FAM234A – Family with sequence similarity 234 member A, Chlorocebus sabaeus

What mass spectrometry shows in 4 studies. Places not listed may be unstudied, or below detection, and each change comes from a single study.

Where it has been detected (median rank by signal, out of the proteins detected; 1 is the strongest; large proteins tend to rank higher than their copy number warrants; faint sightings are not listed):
Vero E6 cells (Chlorocebus sabaeus with Severe acute respiratory syndrome coronavirus 2) | rank 1200 of 4400 (3 studies, 1200 to 3800)
Vero E6 cells | rank 2500 of 5100 (2 studies, 1200 to 3800)
COS-7 cells | rank 3900 of 7900 (1 study)